**Wbp1l, WW domain binding protein 1-like, Mus musculus**

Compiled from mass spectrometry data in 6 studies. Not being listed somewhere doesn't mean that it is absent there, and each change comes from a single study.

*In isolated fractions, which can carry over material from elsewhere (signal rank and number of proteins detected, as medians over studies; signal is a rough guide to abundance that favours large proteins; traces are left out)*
* B16-F1R2 cells, extracellular vesicles: #410 of 1500 (1 study)

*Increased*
* IgE and IL-4 vs untreated, in cultured primary mouse mast cells: quantified only in IgE + IL-4 (n=4)
* IL-4 and IL-33 vs untreated, in cultured primary mouse mast cells: quantified only in IL-4 + IL-33 (n=4)
* IgE, IL-4 and IL-33 vs untreated, in cultured primary mouse mast cells: quantified only in IgE + IL-4 + IL-33 (n=4)

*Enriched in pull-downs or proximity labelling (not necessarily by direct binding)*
* TMEM192-3xHA anti-HA LysoIP vs untagged background, cells without human APOE, in anti-HA lysosome immunoprecipitates from mouse Neuro-2a neuroblastoma cells: 790x (n=3)
* TMEM192-3xHA anti-HA LysoIP vs untagged background, cells expressing human APOE4, in anti-HA lysosome immunoprecipitates from mouse Neuro-2a neuroblastoma cells: 2700x (n=3)

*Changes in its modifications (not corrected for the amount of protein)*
* S177 phosphorylation (Q8BGW2): insulin (100 nM, 10 min) vs no insulin, in MPQ-treated cells, in mouse 3T3-L1 adipocytes differentiated in culture: 1.9x lower (n=4)
* S177 phosphorylation (Q8BGW2): chronic insulin vs untreated, both insulin-stimulated, in mouse 3T3-L1 adipocytes differentiated in culture: 2.6x higher (n=4)
* S177 phosphorylation (Q8BGW2): dexamethasone vs untreated, both unstimulated, in mouse 3T3-L1 adipocytes differentiated in culture: 2.1x lower (n=4)
* S238 phosphorylation (Q8BGW2): pilocarpine-induced status epilepticus vs mock treatment, both 24 h after, diazepam given to both, in hippocampus of adult male C57BL/6N mice: 1.3x higher (n=4)
* T173 phosphorylation (Q8BGW2): insulin (100 nM, 10 min) vs no insulin, in MPQ-treated cells, in mouse 3T3-L1 adipocytes differentiated in culture: 1.9x lower (n=4)
* T173 phosphorylation (Q8BGW2): dexamethasone vs untreated, both unstimulated, in mouse 3T3-L1 adipocytes differentiated in culture: 2.1x lower (n=4)
* Y84 phosphotyrosine (Q8BGW2): Fgfr2 lacking exon 18 vs full-length Fgfr2, in mouse NMuMG mammary epithelial cells stably expressing the indicated construct: quantified only in Fgfr2-FL (n=3)